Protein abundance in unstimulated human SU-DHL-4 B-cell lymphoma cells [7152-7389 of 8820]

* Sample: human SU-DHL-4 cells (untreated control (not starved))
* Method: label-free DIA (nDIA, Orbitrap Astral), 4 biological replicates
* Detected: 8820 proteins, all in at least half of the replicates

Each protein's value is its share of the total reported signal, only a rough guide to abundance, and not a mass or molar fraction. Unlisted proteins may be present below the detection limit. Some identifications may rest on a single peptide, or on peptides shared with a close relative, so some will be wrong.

7152. Zinc finger CCCH domain-containing protein 3 (ZC3H3) [Q8IXZ2] — 4.5 ppm
7153. Cyclin-dependent kinase inhibitor 1B (CDKN1B) [P46527] — 4.5 ppm
7154. Cholinephosphotransferase 1 (CHPT1) [Q8WUD6] — 4.5 ppm
7155. Transcription regulator protein BACH1 (BACH1) [O14867] — 4.5 ppm
7156. PHD finger protein 1 (PHF1) [O43189] — 4.5 ppm
7157. Ribosomal protein eL39-like 2 (RPL39L) [Q96EH5] — 4.5 ppm
7158. Single-stranded DNA-binding protein 4 (SSBP4) [Q9BWG4] — 4.5 ppm
7159. FH1/FH2 domain-containing protein 3 (FHOD3) [Q2V2M9] — 4.5 ppm
7160. Protein FAM118A (FAM118A) [Q9NWS6] — 4.5 ppm
7161. Pantetheine hydrolase VNN2 (VNN2) [O95498] — 4.5 ppm
7162. Denticleless protein homolog (DTL) [Q9NZJ0] — 4.5 ppm
7163. Voltage-dependent L-type calcium channel subunit alpha-1S (CACNA1S) [Q13698] — 4.5 ppm
7164. MORC family CW-type zinc finger protein 4 (MORC4) [Q8TE76] — 4.5 ppm
7165. Shugoshin 2 (SGO2) [Q562F6] — 4.5 ppm
7166. Ferry endosomal RAB5 effector complex subunit 3 (FERRY3) [Q9NQ89] — 4.5 ppm
7167. Ectonucleoside triphosphate diphosphohydrolase 4 (ENTPD4) [Q9Y227] — 4.5 ppm
7168. E3 ubiquitin-protein ligase RNF168 (RNF168) [Q8IYW5] — 4.5 ppm
7169. Platelet-activating factor acetylhydrolase 2, cytoplasmic (PAFAH2) [Q99487] — 4.5 ppm
7170. Calsyntenin-1 (CLSTN1) [O94985] — 4.5 ppm
7171. Maestro heat-like repeat-containing protein family member 7 (MROH7) [Q68CQ1] — 4.5 ppm
7172. WD repeat-containing protein 19 (WDR19) [Q8NEZ3] — 4.5 ppm
7173. Homer protein homolog 3 (HOMER3) [Q9NSC5] — 4.5 ppm
7174. RNA polymerase I-specific transcription initiation factor RRN3 (RRN3) [Q9NYV6] — 4.5 ppm
7175. Fizzy-related protein homolog (FZR1) [Q9UM11] — 4.5 ppm
7176. Ras association domain-containing protein 3 (RASSF3) [Q86WH2] — 4.5 ppm
7177. Solute carrier family 38 member 10 (SLC38A10) [Q9HBR0] — 4.5 ppm
7178. Ataxin-7-like protein 3 (ATXN7L3) [Q14CW9] — 4.5 ppm
7179. NEDD4-binding protein 2 (N4BP2) [Q86UW6] — 4.4 ppm
7180. WD repeat domain-containing protein 83 (WDR83) [Q9BRX9] — 4.4 ppm
7181. N-alpha-acetyltransferase 80 (NAA80) [Q93015] — 4.4 ppm
7182. Transcriptional adapter 2-beta (TADA2B) [Q86TJ2] — 4.4 ppm
7183. Kidney mitochondrial carrier protein 1 (SLC25A30) [Q5SVS4] — 4.4 ppm
7184. Exostosin-like 3 (EXTL3) [O43909] — 4.4 ppm
7185. Shugoshin 1 (SGO1) [Q5FBB7] — 4.4 ppm
7186. Protease-associated domain-containing protein 1 (PRADC1) [Q9BSG0] — 4.4 ppm
7187. Zinc finger protein 330 (ZNF330) [Q9Y3S2] — 4.4 ppm
7188. HIG1 domain family member 2A, mitochondrial (HIGD2A) [Q9BW72] — 4.4 ppm
7189. Mediator of RNA polymerase II transcription subunit 7 (MED7) [O43513] — 4.4 ppm
7190. Lck-interacting transmembrane adapter 1 (LIME1) [Q9H400] — 4.4 ppm
7191. Zinc finger protein 407 (ZNF407) [Q9C0G0] — 4.4 ppm
7192. Centrosomal protein CCDC61 (CCDC61) [Q9Y6R9] — 4.4 ppm
7193. Ras and Rab interactor-like protein (RINL) [Q6ZS11] — 4.4 ppm
7194. Equilibrative nucleoside transporter 3 (SLC29A3) [Q9BZD2] — 4.4 ppm
7195. Bublin coiled-coil protein (BBLN) [Q9BUW7] — 4.4 ppm
7196. Peroxisomal 2,4-dienoyl-CoA reductase [(3E)-enoyl-CoA-producing] (DECR2) [Q9NUI1] — 4.4 ppm
7197. Zinc finger protein 8 (ZNF8) [P17098] — 4.4 ppm
7198. E3 ubiquitin-protein ligase makorin-1 (MKRN1) [Q9UHC7] — 4.4 ppm
7199. Probable RNA polymerase II nuclear localization protein SLC7A6OS (SLC7A6OS) [Q96CW6] — 4.4 ppm
7200. LYR motif-containing protein 1 (LYRM1) [O43325] — 4.4 ppm
7201. E3 ubiquitin-protein ligase RNF146 (RNF146) [Q9NTX7] — 4.4 ppm
7202. Protein Jade-1 (JADE1) [Q6IE81] — 4.4 ppm
7203. Sulfhydryl oxidase 1 (QSOX1) [O00391] — 4.4 ppm
7204. Centromere protein K (CENPK) [Q9BS16] — 4.4 ppm
7205. Serine/threonine-protein kinase 33 (STK33) [Q9BYT3] — 4.4 ppm
7206. Thioredoxin-like protein 4B (TXNL4B) [Q9NX01] — 4.4 ppm
7207. Neutral alpha-glucosidase C (GANC) [Q8TET4] — 4.4 ppm
7208. Microtubule-associated protein 1 light chain 3 alpha (MAP1LC3A) [Q9H492] — 4.4 ppm
7209. tRNA-uridine aminocarboxypropyltransferase 2 (DTWD2) [Q8NBA8] — 4.4 ppm
7210. TNFAIP3-interacting protein 2 (TNIP2) [Q8NFZ5] — 4.4 ppm
7211. Cell cycle regulator of non-homologous end joining (CYREN) [Q9BWK5] — 4.4 ppm
7212. PHD finger protein 20 (PHF20) [Q9BVI0] — 4.4 ppm
7213. Protein LTO1 homolog (LTO1) [Q8WV07] — 4.4 ppm
7214. Peroxisomal carnitine O-octanoyltransferase (CROT) [Q9UKG9] — 4.4 ppm
7215. Protein fem-1 homolog C (FEM1C) [Q96JP0] — 4.4 ppm
7216. Transmembrane protein 101 (TMEM101) [Q96IK0] — 4.4 ppm
7217. Betaine--homocysteine S-methyltransferase 1 (BHMT) [Q93088] — 4.4 ppm
7218. Dual specificity mitogen-activated protein kinase kinase 5 (MAP2K5) [Q13163] — 4.4 ppm
7219. Non-lysosomal glucosylceramidase (GBA2) [Q9HCG7] — 4.4 ppm
7220. 2-oxoglutarate and iron-dependent oxygenase domain-containing protein 2 (OGFOD2) [Q6N063] — 4.4 ppm
7221. Tetratricopeptide repeat protein 14 (TTC14) [Q96N46] — 4.3 ppm
7222. F-box only protein 6 (FBXO6) [Q9NRD1] — 4.3 ppm
7223. Beta-crystallin B1 (CRYBB1) [P53674] — 4.3 ppm
7224. TRIO and F-actin-binding protein (TRIOBP) [Q9H2D6] — 4.3 ppm
7225. Integrin beta-1-binding protein 1 (ITGB1BP1) [O14713] — 4.3 ppm
7226. Nuclear apoptosis-inducing factor 1 (NAIF1) [Q69YI7] — 4.3 ppm
7227. Solute carrier family 41 member 3 (SLC41A3) [Q96GZ6] — 4.3 ppm
7228. Glutathione S-transferase A5 (GSTA5) [Q7RTV2] — 4.3 ppm
7229. Receptor expression-enhancing protein 3 (REEP3) [Q6NUK4] — 4.3 ppm
7230. Low density lipoprotein receptor adapter protein 1 (LDLRAP1) [Q5SW96] — 4.3 ppm
7231. Pecanex-like protein 3 (PCNX3) [Q9H6A9] — 4.3 ppm
7232. Ankyrin repeat domain-containing protein 12 (ANKRD12) [Q6UB98] — 4.3 ppm
7233. Decapping and exoribonuclease protein (DXO) [O77932] — 4.3 ppm
7234. snRNA-activating protein complex subunit 1 (SNAPC1) [Q16533] — 4.3 ppm
7235. RNA-binding protein 41 (RBM41) [Q96IZ5] — 4.3 ppm
7236. High affinity copper uptake protein 1 (SLC31A1) [O15431] — 4.3 ppm
7237. Xylulose kinase (XYLB) [O75191] — 4.3 ppm
7238. GTP-binding protein 8 (GTPBP8) [Q8N3Z3] — 4.3 ppm
7239. Phosphatidylinositol N-acetylglucosaminyltransferase subunit A (PIGA) [P37287] — 4.3 ppm
7240. Beta-1,4-galactosyltransferase 4 (B4GALT4) [O60513] — 4.3 ppm
7241. Transmembrane protein 128 (TMEM128) [Q5BJH2] — 4.3 ppm
7242. Casein kinase I isoform gamma-1 (CSNK1G1) [Q9HCP0] — 4.3 ppm
7243. Zinc finger matrin-type protein 3 (ZMAT3) [Q9HA38] — 4.3 ppm
7244. Peroxisome assembly protein 26 (PEX26) [Q7Z412] — 4.3 ppm
7245. Zinc finger protein 791 (ZNF791) [Q3KP31] — 4.3 ppm
7246. T-lymphocyte activation antigen CD86 (CD86) [P42081] — 4.3 ppm
7247. E3 ubiquitin-protein ligase NRDP1 (RNF41) [Q9H4P4] — 4.3 ppm
7248. Serine/threonine/tyrosine-interacting protein (STYX) [Q8WUJ0] — 4.3 ppm
7249. Unconventional myosin-Id (MYO1D) [O94832] — 4.3 ppm
7250. Adenylate cyclase type 7 (ADCY7) [P51828] — 4.3 ppm
7251. Zinc finger protein DPF3 (DPF3) [Q92784] — 4.3 ppm
7252. Palmitoyltransferase ZDHHC2 (ZDHHC2) [Q9UIJ5] — 4.3 ppm
7253. Putative EP400-like protein (EP400P1) [Q6ZTU2] — 4.3 ppm
7254. Calcium-dependent secretion activator 2 (CADPS2) [Q86UW7] — 4.3 ppm
7255. Zinc finger MYM-type protein 1 (ZMYM1) [Q5SVZ6] — 4.3 ppm
7256. Neurobeachin (NBEA) [Q8NFP9] — 4.3 ppm
7257. Inactive phospholipase C-like protein 2 (PLCL2) [Q9UPR0] — 4.2 ppm
7258. BCL-6 corepressor-like protein 1 (BCORL1) [Q5H9F3] — 4.2 ppm
7259. Glycerophosphodiester phosphodiesterase 1 (GDE1) [Q9NZC3] — 4.2 ppm
7260. Arf-GAP with GTPase, ANK repeat and PH domain-containing protein 1 (AGAP1) [Q9UPQ3] — 4.2 ppm
7261. Protein AF-17 (MLLT6) [P55198] — 4.2 ppm
7262. Ceramide kinase (CERK) [Q8TCT0] — 4.2 ppm
7263. DNA-directed RNA polymerase I subunit RPA12 (POLR1H) [Q9P1U0] — 4.2 ppm
7264. Ribonuclease P protein subunit p21 (RPP21) [Q9H633] — 4.2 ppm
7265. UL16-binding protein 2 (ULBP2) [Q9BZM5] — 4.2 ppm
7266. Transmembrane protein 115 (TMEM115) [Q12893] — 4.2 ppm
7267. Sprouty-related, EVH1 domain-containing protein 2 (SPRED2) [Q7Z698] — 4.2 ppm
7268. Autism susceptibility gene 2 protein (AUTS2) [Q8WXX7] — 4.2 ppm
7269. ATPase inhibitor, mitochondrial (ATP5IF1) [Q9UII2] — 4.2 ppm
7270. Choline/ethanolamine transporter FLVCR1 (FLVCR1) [Q9Y5Y0] — 4.2 ppm
7271. Kelch domain-containing protein 2 (KLHDC2) [Q9Y2U9] — 4.2 ppm
7272. Coiled-coil domain-containing protein 32 (CCDC32) [Q9BV29] — 4.2 ppm
7273. Serine/threonine-protein kinase DCLK3 (DCLK3) [Q9C098] — 4.2 ppm
7274. FAD-linked sulfhydryl oxidase ALR (GFER) [P55789] — 4.2 ppm
7275. Flt3-interacting zinc finger protein 1 (FIZ1) [Q96SL8] — 4.2 ppm
7276. Protein-L-isoaspartate O-methyltransferase domain-containing protein 2 (PCMTD2) [Q9NV79] — 4.2 ppm
7277. Centrin-3 (CETN3) [O15182] — 4.2 ppm
7278. Disintegrin and metalloproteinase domain-containing protein 8 (ADAM8) [P78325] — 4.2 ppm
7279. Histone deacetylase 9 (HDAC9) [Q9UKV0] — 4.2 ppm
7280. Sodium/hydrogen exchanger 8 (SLC9A8) [Q9Y2E8] — 4.2 ppm
7281. Protein phosphatase Slingshot homolog 1 (SSH1) [Q8WYL5] — 4.2 ppm
7282. AFG1-like ATPase (AFG1L) [Q8WV93] — 4.2 ppm
7283. Interleukin-4 receptor subunit alpha (IL4R) [P24394] — 4.2 ppm
7284. Repressor of RNA polymerase III transcription MAF1 homolog (MAF1) [Q9H063] — 4.2 ppm
7285. Beta-1,4-glucuronyltransferase 1 (B4GAT1) [O43505] — 4.2 ppm
7286. Adenylyltransferase and sulfurtransferase MOCS3 (MOCS3) [O95396] — 4.2 ppm
7287. Differentially expressed in FDCP 8 homolog (DEF8) [Q6ZN54] — 4.2 ppm
7288. Folliculin-interacting protein 2 (FNIP2) [Q9P278] — 4.2 ppm
7289. Transcription factor MafF (MAFF) [Q9ULX9] — 4.2 ppm
7290. AFG2-interacting ribosome maturation factor (AIRIM) [Q9NX04] — 4.2 ppm
7291. Uncharacterized protein NKAPD1 (NKAPD1) [Q6ZUT1] — 4.2 ppm
7292. Coagulation factor X (F10) [P00742] — 4.2 ppm
7293. Sialidase-1 (NEU1) [Q99519] — 4.2 ppm
7294. snRNA-activating protein complex subunit 3 (SNAPC3) [Q92966] — 4.2 ppm
7295. Uncharacterized aarF domain-containing protein kinase 5 (ADCK5) [Q3MIX3] — 4.1 ppm
7296. Ankyrin repeat domain-containing protein 11 (ANKRD11) [Q6UB99] — 4.1 ppm
7297. Histone-lysine N-methyltransferase KMT5C (KMT5C) [Q86Y97] — 4.1 ppm
7298. CKLF-like MARVEL transmembrane domain-containing protein 7 (CMTM7) [Q96FZ5] — 4.1 ppm
7299. Sodium channel and clathrin linker 1 (SCLT1) [Q96NL6] — 4.1 ppm
7300. Histone deacetylase 4 (HDAC4) [P56524] — 4.1 ppm
7301. Solute carrier family 23 member 2 (SLC23A2) [Q9UGH3] — 4.1 ppm
7302. Beta-1,3-glucosyltransferase (B3GLCT) [Q6Y288] — 4.1 ppm
7303. Homeobox protein PKNOX1 (PKNOX1) [P55347] — 4.1 ppm
7304. Coiled-coil domain-containing protein 186 (CCDC186) [Q7Z3E2] — 4.1 ppm
7305. TGF-beta-activated kinase 1 and MAP3K7-binding protein 3 (TAB3) [Q8N5C8] — 4.1 ppm
7306. Rabenosyn-5 (RBSN) [Q9H1K0] — 4.1 ppm
7307. Large neutral amino acids transporter small subunit 4 (SLC43A2) [Q8N370] — 4.1 ppm
7308. Rab proteins geranylgeranyltransferase component A 2 (CHML) [P26374] — 4.1 ppm
7309. Protein tweety homolog 3 (TTYH3) [Q9C0H2] — 4.1 ppm
7310. Centrosomal protein of 57 kDa (CEP57) [Q86XR8] — 4.1 ppm
7311. Alpha-1,6-mannosylglycoprotein 6-beta-N-acetylglucosaminyltransferase B (MGAT5B) [Q3V5L5] — 4.1 ppm
7312. Fanconi anemia group G protein (FANCG) [O15287] — 4.1 ppm
7313. Long-chain fatty acid transport protein 3 (SLC27A3) [Q5K4L6] — 4.1 ppm
7314. Kelch-like protein 26 (KLHL26) [Q53HC5] — 4.1 ppm
7315. Cytoplasmic dynein 2 intermediate chain 2 (DYNC2I2) [Q96EX3] — 4.1 ppm
7316. N-lysine methyltransferase SMYD2 (SMYD2) [Q9NRG4] — 4.1 ppm
7317. Cilia- and flagella-associated protein 410 (CFAP410) [O43822] — 4.1 ppm
7318. Coxsackievirus and adenovirus receptor (CXADR) [P78310] — 4.1 ppm
7319. DDB1- and CUL4-associated factor 5 (DCAF5) [Q96JK2] — 4.1 ppm
7320. RING finger protein 37 (UBOX5) [O94941] — 4.1 ppm
7321. TNF receptor-associated factor 1 (TRAF1) [Q13077] — 4.1 ppm
7322. Oxysterol-binding protein-related protein 7 (OSBPL7) [Q9BZF2] — 4.1 ppm
7323. Protein TALPID3 (KIAA0586) [Q9BVV6] — 4.1 ppm
7324. Zinc finger and BTB domain-containing protein 1 (ZBTB1) [Q9Y2K1] — 4.1 ppm
7325. Methylmalonyl-CoA epimerase, mitochondrial (MCEE) [Q96PE7] — 4.1 ppm
7326. Potassium voltage-gated channel subfamily A member 3 (KCNA3) [P22001] — 4.1 ppm
7327. PHD finger protein 19 (PHF19) [Q5T6S3] — 4 ppm
7328. Headcase protein homolog (HECA) [Q9UBI9] — 4 ppm
7329. Nuclear body protein SP140 (SP140) [Q13342] — 4 ppm
7330. AF4/FMR2 family member 1 (AFF1) [P51825] — 4 ppm
7331. Protein N-lysine methyltransferase METTL21D (VCPKMT) [Q9H867] — 4 ppm
7332. Transcription factor E2F2 (E2F2) [Q14209] — 4 ppm
7333. Keratin, type I cytoskeletal 23 (KRT23) [Q9C075] — 4 ppm
7334. Calcium-dependent secretion activator 1 (CADPS) [Q9ULU8] — 4 ppm
7335. DNA repair protein RAD51 homolog 4 (RAD51D) [O75771] — 4 ppm
7336. Ankyrin repeat and SOCS box protein 8 (ASB8) [Q9H765] — 4 ppm
7337. Protein fem-1 homolog B (FEM1B) [Q9UK73] — 4 ppm
7338. D-aminoacyl-tRNA deacylase 2 (DTD2) [Q96FN9] — 4 ppm
7339. Transmembrane and coiled-coil domain protein 3 (TMCC3) [Q9ULS5] — 4 ppm
7340. HSPB1-associated protein 1 (HSPBAP1) [Q96EW2] — 4 ppm
7341. Homeobox protein TGIF2 (TGIF2) [Q9GZN2] — 4 ppm
7342. DDB1- and CUL4-associated factor 10 (DCAF10) [Q5QP82] — 4 ppm
7343. Ceramide glucosyltransferase (UGCG) [Q16739] — 4 ppm
7344. Ketohexokinase (KHK) [P50053] — 4 ppm
7345. Plasma alpha-L-fucosidase (FUCA2) [Q9BTY2] — 4 ppm
7346. Gastrotropin (FABP6) [P51161] — 4 ppm
7347. Fanconi anemia core complex-associated protein 100 (FAAP100) [Q0VG06] — 4 ppm
7348. Centromere protein P (CENPP) [Q6IPU0] — 4 ppm
7349. TSC22 domain family protein 2 (TSC22D2) [O75157] — 4 ppm
7350. Arf-GAP with SH3 domain, ANK repeat and PH domain-containing protein 3 (ASAP3) [Q8TDY4] — 4 ppm
7351. Zinc finger protein 675 (ZNF675) [Q8TD23] — 4 ppm
7352. Ankyrin repeat and SOCS box protein 1 (ASB1) [Q9Y576] — 4 ppm
7353. Uncharacterized protein FAM241A (FAM241A) [Q8N8J7] — 4 ppm
7354. CMP-N-acetylneuraminate-poly-alpha-2,8-sialyltransferase (ST8SIA4) [Q92187] — 4 ppm
7355. Neuron navigator 1 (NAV1) [Q8NEY1] — 4 ppm
7356. Mitogen-activated protein kinase kinase kinase 8 (MAP3K8) [P41279] — 4 ppm
7357. Trinucleotide repeat-containing gene 6A protein (TNRC6A) [Q8NDV7] — 4 ppm
7358. Zinc finger protein 652 (ZNF652) [Q9Y2D9] — 4 ppm
7359. Cysteine-rich DPF motif domain-containing protein 1 (CDPF1) [Q6NVV7] — 4 ppm
7360. RING finger and CHY zinc finger domain-containing protein 1 (RCHY1) [Q96PM5] — 4 ppm
7361. Protein BTG2 (BTG2) [P78543] — 4 ppm
7362. Adenylate cyclase type 3 (ADCY3) [O60266] — 4 ppm
7363. Zinc finger protein 784 (ZNF784) [Q8NCA9] — 3.9 ppm
7364. Dehydrogenase/reductase SDR family member 13 (DHRS13) [Q6UX07] — 3.9 ppm
7365. Sialin (SLC17A5) [Q9NRA2] — 3.9 ppm
7366. Sodium channel modifier 1 (SCNM1) [Q9BWG6] — 3.9 ppm
7367. Syntaxin-binding protein 5 (STXBP5) [Q5T5C0] — 3.9 ppm
7368. Phosphatidylinositol-3,5-bisphosphate 3-phosphatase MTMR4 (MTMR4) [Q9NYA4] — 3.9 ppm
7369. Transcriptional adapter 2-alpha (TADA2A) [O75478] — 3.9 ppm
7370. Protein DOP1B (DOP1B) [Q9Y3R5] — 3.9 ppm
7371. Kelch-like protein 12 (KLHL12) [Q53G59] — 3.9 ppm
7372. Calcipressin-1 (RCAN1) [P53805] — 3.9 ppm
7373. E3 ubiquitin-protein ligase DTX1 (DTX1) [Q86Y01] — 3.9 ppm
7374. Legumain (LGMN) [Q99538] — 3.9 ppm
7375. Ankyrin repeat domain-containing protein 40 (ANKRD40) [Q6AI12] — 3.9 ppm
7376. Ubiquitin carboxyl-terminal hydrolase 37 (USP37) [Q86T82] — 3.9 ppm
7377. Transmembrane protein 154 (TMEM154) [Q6P9G4] — 3.9 ppm
7378. Interleukin-17 receptor A (IL17RA) [Q96F46] — 3.9 ppm
7379. 2-oxoglutarate and iron-dependent oxygenase JMJD4 (JMJD4) [Q9H9V9] — 3.9 ppm
7380. Solute carrier family 25 member 35 (SLC25A35) [Q3KQZ1] — 3.9 ppm
7381. Hyccin 2 (HYCC2) [Q8IXS8] — 3.9 ppm
7382. Treslin (TICRR) [Q7Z2Z1] — 3.9 ppm
7383. DNA-directed RNA polymerase III subunit RPC7-like (POLR3GL) [Q9BT43] — 3.9 ppm
7384. Chromobox protein homolog 7 (CBX7) [O95931] — 3.9 ppm
7385. Zinc finger and BTB domain-containing protein 17 (ZBTB17) [Q13105] — 3.9 ppm
7386. Attractin (ATRN) [O75882] — 3.9 ppm
7387. Centromere protein W (CENPW) [Q5EE01] — 3.9 ppm
7388. Large ribosomal subunit protein bL32m (MRPL32) [Q9BYC8] — 3.9 ppm
7389. Histone-lysine N-methyltransferase SETD1B (SETD1B) [Q9UPS6] — 3.9 ppm